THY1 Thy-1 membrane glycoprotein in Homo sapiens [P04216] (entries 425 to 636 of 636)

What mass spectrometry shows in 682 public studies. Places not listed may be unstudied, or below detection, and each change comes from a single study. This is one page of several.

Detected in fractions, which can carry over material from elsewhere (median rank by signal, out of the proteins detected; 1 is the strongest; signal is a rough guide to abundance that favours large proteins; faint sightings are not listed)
  foreskin fibroblasts, cytoplasm  rank 650 of 5900 (1 study)
  glioblastoma cells, mitochondria-associated membranes  rank 740 of 7500 (1 study)
  IMR-90 cells, lysosomes  rank 320 of 1300 (1 study)
  HF-TERT fibroblasts, cell surface (Homo sapiens with human cytomegalovirus)  rank 380 of 1700 (1 study)
  breast adipose tissue, extracellular vesicles  rank 430 of 2300 (1 study)
  spinal cord, synaptoneurosomes  rank 680 of 5500 (1 study)
  engineered vascular tissue, soluble extract  rank 840 of 8100 (1 study)
  U2OS cells, chromatin  rank 620 of 4400 (2 studies, 260 to 970)
  cerebrospinal fluid, extracellular vesicles  rank 350 of 1300 (1 study)
  lung, insoluble fraction  rank 360 of 1400 (1 study)
  cerebral cortex, sarkosyl-insoluble fraction  rank 430 of 1800 (1 study)
  MRC-5 cells, membranes  rank 540 of 2800 (1 study)
  iPSC-derived cardiac fibroblast matrix, decellularized extracellular matrix  rank 780 of 5700 (1 study)
  cerebral organoids, extracellular vesicles  rank 380 of 1300 (1 study)
  adipocytes, mitochondria  rank 520 of 2000 (1 study)
  adipocytes, culture medium  rank 470 of 1600 (1 study)
  retina, lysis buffer extract  rank 790 of 4400 (1 study)
  fetal cortex cerebroids, insoluble extracellular matrix fraction  rank 670 of 2500 (1 study)
  RS4;11 cells, cell surface  rank 690 of 2600 (1 study)
  stem cells from human exfoliated deciduous teeth, culture medium  rank 620 of 2100 (1 study)
  iPSC-derived motor neurons, synaptosomes  rank 800 of 3300 (1 study)
  angular gyrus, Sarkosyl-soluble fraction  rank 900 of 4000 (1 study)
  rhabdomyosarcoma cells, membranes  rank 980 of 4500 (1 study)
  amniotic fluid, extracellular vesicles  rank 990 of 4100 (2 studies, 850 to 1100)
  iPSC-derived astrocytes, culture medium  rank 890 of 3100 (1 study)
  U2OS cells, mitochondria-enriched membranes  rank 1000 of 3900 (1 study)
  angular gyrus, sarkosyl-insoluble fraction  rank 1500 of 7500 (1 study)
  fibroblasts, organelles  rank 1700 of 6700 (1 study)
  fibroblasts, organelles (Homo sapiens with Murine respirovirus)  rank 1800 of 6700 (1 study)
  A549 cells, late endosomes (Homo sapiens with Influenza A virus)  rank 1900 of 7200 (1 study)
  A549 cells, early endosomes (Homo sapiens with Influenza A virus)  rank 2200 of 7400 (1 study)

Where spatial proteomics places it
  plasma membrane  MRC-5 cells, fibroblasts, HFFF2 cells, SGBS preadipocytes, U2OS cells

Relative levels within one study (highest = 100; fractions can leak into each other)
  central nervous system cancer cell lines 100, bone cancer cell lines 46, pleura cancer cell lines 44, autonomic ganglia cancer cell lines 24, down to biliary tract cancer cell lines 6
  hCMEC/D3 cells plasma membrane 100, hCMEC/D3 cells crude membranes 59, HBMEC/ciB cells plasma membrane 5, HBMEC/ciB cells crude membranes 4
  BT-549 cells 100, HCC1569 cells 20, SK-BR-3 cells 19, HCC1937 cells 17, down to MCF7 cells 14
  BT-549 cells 100, HCC1599 cells 9, HCC1937 cells 9, MDA-MB-231 cells 9, down to MDA-MB-468 cells 7
  hepatic stellate cells 100, liver sinusoidal endothelial cells 1
  foreskin fibroblasts 100, embryonic stem cells 50, embryoid bodies 34
  foreskin fibroblasts 100, embryonic stem cells 55, embryoid bodies 43
  RS4;11 cells cell surface 100, EBV B lymphoblastoid cells cell surface 48
  RPMI-7951 cells 100, G-361 cells 1, SK-MEL-1 cells 1
  MOLT-13 cells 100, RPMI-8402 cells 93, Jurkat cells 42, MOLT-3 cells 36, down to COG-LL-394h cells 3
  COR-L24 cells 100, TT cells 66, SU.86.86 cells 40
  foreskin fibroblasts 100, 2102Ep cells 9, embryonic stem cells 8
  induced pluripotent stem cells 100, iPSC-derived endothelial cells 19
  fractions of trophectoderm stem cells: extracellular vesicles 100
  SK-N-AS cells 100, Jurkat cells 85
  stromal vascular fraction 100, white adipose tissue 40, adipocytes 7
  RPE1 cells 100, U2OS cells 47, HEK293T cells 4, HCT116 cells 3
  SNU-387 cells 100, HLE cells 78, PH5CH hepatocytes 58, HLF cells 18, down to Hep3B cells 2
  LPS141 cells 100, Jurkat cells 11, SK-MEL-2 cells 1, SK-MEL-147 cells 1
  GAMG cells 100, U2OS cells 7, Jurkat cells 5, LNCaP cells 1, down to HEK293 cells 1
  PH5CH-LTm cells 100, SNU-387 cells 85, HLE cells 66, PH5CH cells 49, down to Hep3B cells 2
  GIN31 cells 100, GIN8 cells 21, GIN28 cells 16, astrocytes 13
  GIN31 cells membranes 100, GIN28 cells membranes 43, GIN8 cells membranes 31, astrocytes membranes 19
  pancreatic stellate cells 100, PANC-1 and stellate cell co-culture 53
  pancreatic stellate cells 100, PANC-1 and stellate cell co-culture 24
  A2780 cells 100, KURAMOCHI cells 48
  gastric tumor stroma 100, gastric tumor tissue immune cells 42, gastric tumor tissue 24
  fractions of neural stem cells: nucleus 100, whole 46, cytosol 42
  BT-549 cells 100, MDA-MB-231 cells 1, MCF10A cells 1

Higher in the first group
  6 Gy irradiation (48 h) vs untreated, in PBRM1 knockout cells, in human 1BR3-hTERT immortalized fibroblasts: 1.4x (n=2)
  doxycycline-induced EWSR1-FLI1 knockdown vs untreated, in human A673 Ewing sarcoma cells with doxycycline-inducible EWSR1-FLI1 shRNA: 1.7x (n=3)
  term vs second trimester gestation, in extracellular vesicles isolated from human amniotic fluid: 6.5x (n=6)
  severe calcific aortic stenosis vs non-stenotic controls, in aortic valve tissue from human patients: 3.2x (n=9)
  osteogenic induction for 14 days vs growth medium (day 0), mock control cells, in human ASC/TERT1 adipose-derived mesenchymal stem cells carrying an empty vector: 3.1x (n=3)
  BT-549 triple-negative breast cancer cells vs non-tumorigenic MCF-10A cells, in human BT-549 breast cancer cells vs human MCF-10A breast epithelial cells: 91x (n=9)
  interferon gamma vs untreated, in cultured human cardiac endothelial cells: quantified only in Cardiac IFNγ (n=3)
  hESC-macrophage engraftment vs no macrophages, day 14, in engineered cardiac microtissues from human embryonic stem cell-derived cardiomyocytes and fibroblasts: 1.8x (n=9)
  inflamed Crohn's disease vs non-IBD control, in colon mucosa from surgical resections of humans: 2.9x (n=8)
  colorectal cancer vs adenoma, in colorectal carcinoma tissue vs colorectal adenoma tissue: 2x (n=30)
  colorectal adenocarcinoma vs matched benign colonic mucosa, in colorectal adenocarcinoma tissue of colorectal cancer patients vs colonic mucosa of colorectal cancer patients: 2.4x (n=15)
  invasive carcinoma vs FOXJ1-negative epithelium, in laser-microdissected epithelial cells from human fallopian tube lesions and high-grade serous carcinoma: 3.6x (n=6)
  Alzheimer's disease (Braak 4-6) vs non-demented controls (Braak 0-3), in frontal cortex tissue homogenates from human donors: 1.7x (n=30)
  non-peripartum cardiomyopathy vs healthy donors, in left ventricular myocardium of adult women: 1.4x (n=4)
  ionizing radiation-induced senescence vs proliferating cells, in human hTERT RPE-1 retinal pigment epithelial cells: 1.7x (n=4)
  ulcer edge vs paired non-involved tissue, in ileal biopsies from patients with Crohn's disease: 1.9x (n=8)
  PHLDA1 silencing vs control shRNA, in human IMR-32 neuroblastoma cells stably transduced with shRNA lentivirus: 2.9x (n=5)
  replicative senescent vs proliferative, both ATP-supplemented, in NP-40-insoluble fraction of human IMR90 lung fibroblasts: 1.5x (n=4)
  day 40 neurons vs undifferentiated iPSCs, in human iPSC-derived NGN2-induced glial-free excitatory neurons (igNeurons) differentiated from iPSCs: 4x (n=3)
  aneurysm tissue without thrombus vs control aorta, in infrarenal abdominal aorta tissue from human adults: 6.4x (n=5)
  day 21 of neuronal differentiation vs undifferentiated iPSCs, in human KOLF2.1J iPSCs differentiated into neurons in culture: 1.7x (n=5)
  day 28 of neuronal differentiation vs undifferentiated iPSCs, in human KOLF2.1J iPSCs differentiated into neurons in culture: 2.4x (n=5)
  day 34 vs day 22 of differentiation, in kidney organoids differentiated from human induced pluripotent stem cells: 2.4x (n=3)
  hepatocellular carcinoma tumor vs adjacent non-tumor tissue, in liver tissue from patients with hepatocellular carcinoma: 2.7x (n=124)
  lymphocyte-rich hepatocellular carcinoma vs adjacent normal tissue, in formalin-fixed paraffin-embedded liver tissue from patients with hepatocellular carcinoma: 2.4x (n=13)
  hepatocellular carcinoma tumor vs adjacent non-tumorous liver, in immune cell-depleted cell pellets (tumor, hepatocyte and stromal cells) from liver tissue of patients with hepatocellular carcinoma: 3.2x (n=29)
  idiopathic pulmonary fibrosis vs control, in lung tissue biopsies from adult patients: 4.9x (n=11)
  idiopathic pulmonary fibrosis vs non-ILD control, in soluble protein fraction of human lung tissue: 4.4x (n=5)
  formalin-fixed paraffin-embedded vs fresh frozen preservation, in WHO grade I meningioma tumour tissue from patients: 3.8x (n=8)
  RMC-7977 (168 h) vs DMSO, in human PANC-1 pancreatic cancer cells: 1.6x (n=3)
  acinar cell carcinoma vs normal, in formalin-fixed paraffin-embedded pancreas tissue from people: 2.2x (n=9)
  pancreatoblastoma vs normal, in formalin-fixed paraffin-embedded pancreas tissue from people: 2.5x (n=9)
  pancreatic ductal adenocarcinoma vs normal, in formalin-fixed paraffin-embedded pancreas tissue from people: 2.9x (n=9)
  signet ring carcinoma cells vs non-cancerous epithelial cells, in laser-microdissected cells from formalin-fixed prostate tissue of a patient with signet ring cell carcinoma: 1.9x (n=3)
  STAU1 knockdown vs control, in human RD embryonal rhabdomyosarcoma cells: 1.7x (n=3)
  palbociclib 6 days vs 2 days, in human RPE1 cells arrested in G1 with palbociclib: 1.4x (n=3)
  palbociclib alone (enlarged) vs palbociclib plus Torin1 for 6 days, in human RPE1 cells arrested in G1 with palbociclib: 2.6x (n=3)
  10 µM TBBPA vs DMSO (8 days), in in vitro differentiated human SGBS adipocytes: 1.5x (n=4)
  FT671 vs DMSO, undifferentiated, in human SH-SY5Y neuroblastoma cells: 1.7x (n=3)
  8 weeks of resistance training vs before training, type II fibers, in pooled type II muscle fibers from skeletal muscle of men: 2.5x (n=12)
  8 weeks of resistance training vs before training, type II fibers, in pooled type II muscle fibers from skeletal muscle of women: 2.2x (n=12)
  after vs before 4 weeks of resistance training, in pooled Type II muscle fibres from vastus lateralis of young men in the resistance training group: 2.2x (n=9)
  2 days after wounding vs 1 day after wounding, in full-thickness skin biopsies from leg wounds of healthy older adults: 1.7x (n=14)
  7 days after wounding vs 1 day after wounding, in full-thickness skin biopsies from leg wounds of healthy older adults: 1.7x (n=14)
  doxycycline-induced EWSR1-FLI1 knockdown vs untreated, in human TC-32 Ewing sarcoma cells with doxycycline-inducible EWSR1-FLI1 shRNA: 2.8x (n=3)
  day 60 vs day 40, in intact dorsal forebrain-enriched telencephalic organoids grown from human H9 embryonic stem cells: 1.4x (n=3)
  day 90 vs day 60, in intact dorsal forebrain-enriched telencephalic organoids grown from human H9 embryonic stem cells: 1.5x (n=3)
  Sertoli cell only syndrome vs obstructive azoospermia with normal spermatogenesis, in formalin-fixed paraffin-embedded testis biopsies from men with azoospermia: 1.8x (n=9)
  U266 EVs vs MM.1s EVs, in extracellular vesicles from human U266 multiple myeloma cells vs extracellular vesicles from human MM.1s multiple myeloma cells: quantified only in U266 EVs (n=3)
  H2O2 (60 min) vs untreated, in chromatin fraction of human U2OS cells: 1.6x (n=4)
  recipients 4 weeks after transplantation vs donors before transplantation, in urine of people in living kidney transplantation: 1.8x (n=23)
  aging vs control, in human WI-38 fibroblast cells: 3x

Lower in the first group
  adrenocortical tumour vs normal adrenal tissue, in adrenal gland tissue from children: 1.7x (n=32)
  hESC-macrophage engraftment vs no macrophages, day 3, in engineered cardiac microtissues from human embryonic stem cell-derived cardiomyocytes and fibroblasts: 1.7x (n=7)
  day 25 vs day 0 of differentiation, in human cerebral organoids derived from stem cells: 1.8x (n=4)
  day 43 vs day 0 of differentiation, in human cerebral organoids derived from stem cells: 2.1x (n=4)
  day 70 vs day 0 of differentiation, in human cerebral organoids derived from stem cells: 1.8x (n=4)
  day 120 vs day 0 of differentiation, in human cerebral organoids derived from stem cells: 1.7x (n=4)
  1% blood spike-in vs no blood, in cerebrospinal fluid from human donors: 3.7x (n=4)
  wild-type anastellin (30 µM, 24 h) vs untreated, in conditioned basal media from primary human coronary artery smooth muscle cells: 2x (n=3)
  embryoid bodies vs iPSCs, in embryoid bodies differentiated from human hi12 iPSCs vs human hi12 induced pluripotent stem cells: 1.9x (n=3)
  embryoid body differentiation vs undifferentiated stem cells, in embryoid bodies differentiated from human H9 embryonic stem cells vs human H9 embryonic stem cells: 1.5x (n=3)
  LAMP2A knockdown vs control, in patient-derived human glioblastoma stem cells: 1.8x (n=4)
  5 µM FRB44 vs untreated, in patient-derived GNS166 glioma stem cells cultured as adherent neural stem cell cultures: 1.9x (n=4)
  HCMV infection (72 h) vs mock, in wild-type cells, in human HFF-1 foreskin fibroblasts: 1.6x (n=4)
  HCMV infection (72 h) vs mock, in ZAP knockout cells, in human HFF-1 foreskin fibroblasts: 1.9x (n=4)
  induced hepatocytes vs iPSCs, both control, in induced hepatocytes differentiated from human iPSCs in culture vs human induced pluripotent stem cells: quantified only in iPSC control (n=5)
  differentiation time point 10 vs time point 1, in human iPSC-derived NGN2-induced glutamatergic neurons: 8x (n=2)
  day 7 of neuronal induction vs undifferentiated iPSCs, in human iPSC-derived cells carrying doxycycline-inducible NGN2, cultured feeder-free: 2.4x (n=3)
  iPSC 201B7 vs parental dermal fibroblasts, in human induced pluripotent stem cells 201B7 vs human dermal fibroblasts HDF1388 in culture: 7.4x (n=3)
  iPSC-derived endothelial cells (day 21) vs undifferentiated iPSCs, in human iPSC-derived endothelial cells vs human induced pluripotent stem cells: 3.6x (n=3)
  day 3 of neuronal differentiation vs undifferentiated iPSCs, in human KOLF2.1J iPSCs differentiated into neurons in culture: 2.9x (n=5)
  day 7 of neuronal differentiation vs undifferentiated iPSCs, in human KOLF2.1J iPSCs differentiated into neurons in culture: 2.1x (n=5)
  day 1 vs day 0 of doxycycline-induced NGN3 differentiation, in human NGN3-inducible iPSC-derived neurons (NGN3m line) differentiated in culture: 2.4x (n=3)
  day 4 of differentiation vs day 0 iPSCs, in human Ff-I01 iPSCs differentiated into hepatocyte-like cells in 2D culture: 7.8x (n=2)
  day 7 of differentiation vs day 0 iPSCs, in human Ff-I01 iPSCs differentiated into hepatocyte-like cells in 2D culture: 34x (n=3)
  day 9 of differentiation vs day 0 iPSCs, in human Ff-I01 iPSCs differentiated into hepatocyte-like cells in 2D culture: 45x (n=3)
  day 11 of differentiation vs day 0 iPSCs, in human Ff-I01 iPSCs differentiated into hepatocyte-like cells in 2D culture: 67x (n=3); this study has 3 more such comparisons
  erdafitinib-resistant vs parental, in human JMSU1 bladder cancer cells: 1.6x (n=3)
  chromophobe renal cell carcinoma tumour vs adjacent healthy kidney tissue, in adjacent non-tumour kidney tissue from patients with chromophobe renal cell carcinoma: 3.5x (n=10)
  differentiation day 4 (96 h) vs proliferating myoblasts (day -1), in immortalized human KM155C25 skeletal muscle satellite cells: 1.4x (n=3)
  hepatocellular carcinoma vs intrahepatic cholangiocarcinoma on normal liver, in fresh-frozen tumour tissue from patients with liver or bile duct cancers: 2.3x (n=6)
  lung adenocarcinoma vs matched adjacent normal lung, in surgically resected lung tissue from lung adenocarcinoma patients: 2.9x (n=22)
  PMA vs untreated, in human MO3.13 oligodendroglial cell line: 1.9x (n=3)
  differentiation time point 10 vs time point 1, in human iPSC-derived patterned motor neurons: 4.9x (n=2)
  day 59 duct-like organoids vs day 13 pancreatic progenitors, in pancreatic cells differentiated in vitro from human embryonic stem cell line HUES8: 2x (n=3)
  long-term IFN-beta selection vs long-term mock treatment, in immortalised non-neoplastic human PH5CH hepatocytes after six weeks of culture followed by a recovery period: 3.6x (n=3)
  10 µM TBBPS vs DMSO (4 days), in in vitro differentiated human SGBS adipocytes: 1.8x (n=4)
  10 µM TBBPS vs DMSO (8 days), in in vitro differentiated human SGBS adipocytes: 1.5x (n=4)
  retinoic acid (7 days) vs vehicle, in human SH-SY5Y neuroblastoma cells: quantified only in vehicle 7 d (n=3)
  differentiated vs undifferentiated, wild type, in human SH-SY5Y neuroblastoma cells: 2x (n=3)
  leiomyosarcoma vs undifferentiated pleomorphic sarcoma, in formalin-fixed paraffin-embedded soft tissue sarcoma tumours from patients: 2.2x (n=10)
  4 days vs 0 min of differentiation, in human pluripotent stem cells differentiating into cerebral organoids: 1.4x (n=4)
  8 days vs 0 min of differentiation, in human pluripotent stem cells differentiating into cerebral organoids: 1.6x (n=4)
  semantic dementia vs non-demented controls, in laser-microdissected grey matter of temporal cortex from human post-mortem brain: 1.8x (n=22)
  2% DMSO vs N2B27 medium without DMSO, in human naive pluripotent stem cells differentiated in 2D culture toward trophectoderm: 7.2x
  32 °C vs 37 °C in non-silencing control cells, in human U-2 OS osteosarcoma cells: 2.3x (n=4)
  32 °C vs 37 °C in CPSF6 knockdown cells, in human U-2 OS osteosarcoma cells: 1.7x (n=4)
  reconditioning with whole blood vs decellularized, in tissue-engineered human veins: 2.3x (n=15)

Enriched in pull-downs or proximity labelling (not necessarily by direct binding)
  extracellular vesicles vs conditioned medium, in extracellular vesicles from primary human adipose-derived stem/stromal cells cultured in serum-free medium vs conditioned medium of primary human adipose-derived stem/stromal cells cultured in serum-free medium: quantified only in ASC vesicles (n=3)
  biotin-labelled surface pull-down vs no-biotin control, in surface-biotinylated proteins from immortalized human astrocyte cell line: quantified only in Astro biotin (n=3)
  HA-Ub-PA probe pull-down vs no-probe control, in anti-HA pull-downs of lysate from human BT549 breast cancer cells: 2.1x (n=2)
  extracellular vesicles vs conditioned medium, in extracellular vesicles from primary human dermal fibroblasts cultured in serum-free medium vs conditioned medium of primary human dermal fibroblasts cultured in serum-free medium: 7x (n=3)
  IQGAP3 promoter region 1 DNA pull-down vs control pull-down, in biotinylated DNA pull-downs from nuclear extracts of human glioblastoma stem cells: 7.9x (n=2)
  IQGAP3 promoter region 2 DNA pull-down vs control pull-down, in biotinylated DNA pull-downs from nuclear extracts of human glioblastoma stem cells: 8x (n=2)
  anti-AAK1 IP from wild-type vs AAK1 knockout cells, in anti-AAK1 immunoprecipitates from human hTERT RPE1 cells: 6.2x (n=4)
  EV RNA-tagged pull-down vs control, 5 h co-incubation, in RNA-binding protein pull-downs from human Jurkat T cells co-incubated with EVs from RBE cells: 5x (n=3)
  biotin-labelled surface pull-down vs no-biotin control, in surface-biotinylated proteins from human NCH82 glioblastoma cells: quantified only in NCH82 biotin (n=3)
  endocytosed biotinylated capture vs control capture, hypoxia, in streptavidin pull-downs from patient-derived glioblastoma culture U3047MG: 3.6x (n=3)
  JUN IP in DMSO-treated cells vs JUN IP in JUN-knockout cells, in anti-JUN immunoprecipitates from nuclear extracts of human SAOS-2 cells: quantified only in DMSO IP (n=4)
  TurboID-RPA2 with blue light vs TurboID-mCherry-Cry2 with blue light, in streptavidin pull-downs of biotinylated proteins from human U-2 OS cells expressing TurboID-RPA2-mCherry-Cry2 vs streptavidin pull-downs of biotinylated proteins from human U-2 OS cells expressing TurboID-mCherry-Cry2: quantified only in RPA2 light (n=6, technical repeats)
  TurboID-RPA2 dark vs TurboID-mCherry-Cry2 control, in streptavidin pull-downs of biotinylated proteins from human U-2 OS cells expressing TurboID-RPA2-mCherry-Cry2 vs streptavidin pull-downs of biotinylated proteins from human U-2 OS cells expressing TurboID-mCherry-Cry2: quantified only in RPA2 dark (n=6, technical repeats)

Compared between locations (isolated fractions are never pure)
  embryonal carcinoma cells vs foreskin fibroblasts, in Homo sapiens: 9.4x lower (n=3)
  primary adipocytes vs stromal vascular fraction, in Homo sapiens: 14x lower (n=7)
  density fraction 4 (endo-lysosomal-enriched EVs) vs fraction 1 (plasma membrane-enriched EVs), in extracellular vesicles isolated by density gradient from postmortem brain tissue of individuals with Alzheimer's disease: 3.7x lower (n=8)
  density fraction 8 vs fraction 1, in extracellular vesicles isolated by density gradient from postmortem brain tissue of individuals with Alzheimer's disease: 3.8x lower (n=5)
  cancer-associated fibroblasts vs cancer cell lines, in Homo sapiens: 190x higher (n=3)
  P1 subpopulation vs unfractionated bulk sEVs, in Homo sapiens cardiac progenitor cells extracellular vesicles: 2.1x higher (n=4)
  P1 vs P2 subpopulation, in small extracellular vesicles from human cardiac progenitor cell cultures, SEC-separated: 1.9x higher (n=4)
  artery vs adjacent parenchyma, non-demented control, in Homo sapiens: 3.9x lower (n=4)
  isolated cerebral vessels vs bulk cortical tissue, in cortical brain tissue of healthy adult humans: 7.3x lower (n=4)
  extracellular vesicles vs input CSF, in Homo sapiens cerebrospinal fluid: 8x lower (n=2, technical repeats)
  embryonic stem cells vs foreskin fibroblasts, in Homo sapiens: 13x lower (n=3)
  fibroblasts vs embryonic stem cells, in Homo sapiens: 1.6x higher (n=3)
  foreskin fibroblasts vs H9 embryonic stem cells, in Homo sapiens: 1.9x higher (n=3)
  foreskin fibroblasts vs HS980 embryonic stem cells, in Homo sapiens: 1.8x higher (n=3)
  nuclear vs cytoplasmic fraction, mock-infected, in Homo sapiens foreskin fibroblasts: 29x higher (n=3)
  tumor cell regions vs cancer-associated fibroblast regions, in Homo sapiens: 4.1x lower (n=3)
  HBMEC/ciB vs hCMEC/D3 plasma membrane, in Homo sapiens plasma membrane: 19x lower (n=3)
  plasma membrane vs crude membrane in hCMEC/D3 cells, in Homo sapiens hCMEC/D3 cells: 1.6x higher (n=3)
  hepatic stellate cells vs hepatocytes, in Homo sapiens: quantified only in Stellate cells (n=3)
  HUVECs vs iPSCs, in Homo sapiens: quantified only in iPSC (n=3)
  hiPS cells vs HEK293 cells, both carrying inducible KRAB-dCas9, in Homo sapiens: 230x higher (n=3)
  neurites vs somata, wild-type ZNF804A, in Homo sapiens iPSC-derived cortical neurons: 2.3x higher (n=5)
  30,000 g pellet vs 10,000 g pellet, in extracellular vesicles from conditioned medium of human Jurkat cells: 1.9x higher (n=3)
  100,000 g pellet vs 10,000 g pellet, in extracellular vesicles from conditioned medium of human Jurkat cells: 2.6x higher (n=3)
  KURAMOCHI vs OVSAHO cells, in Homo sapiens: quantified only in KURAMOCHI (n=6)
  KURAMOCHI vs NIHOVCAR3 cells, in Homo sapiens: quantified only in KURAMOCHI (n=6)
  KURAMOCHI vs CAOV3 cells, in Homo sapiens: quantified only in KURAMOCHI (n=6)
  extracellular vesicle fraction vs soluble factor fraction, in serum-free conditioned medium of human MRC5 lung fibroblasts: 27x higher (n=5)
  nucleus vs whole cell input, in human neural stem cells: 2.1x higher (n=4)
  nucleus vs cytosol, in human neural stem cells: 2.2x higher (n=4)
  hSYN1::dTomato+ neurons vs SOX2::EGFP+ progenitors at day 60, in Homo sapiens: 1.4x higher (n=3)
  hSYN1::dTomato+ neurons vs SOX2::EGFP+ progenitors at day 90, in Homo sapiens: 1.4x higher (n=3)
  stroma vs tumor epithelium, in Homo sapiens: 11x higher (n=15)
  large EVs vs small EVs, both from non-demented controls, in Homo sapiens prefrontal cortex: 2.8x higher (n=3, technical repeats)
  skull vs pelvis, in Homo sapiens: 1.5x higher (n=15)
  skull vs vertebra, in Homo sapiens: 1.8x higher (n=15)
  extracellular vesicles vs whole cell lysate, in Homo sapiens trophectoderm stem cells: quantified only in EVs (n=6)
  whole adipose tissue vs stromal vascular fraction, in Homo sapiens: 2.4x lower (n=7)
  purified myelin vs white matter homogenate, in Homo sapiens white matter: 1.6x higher (n=2)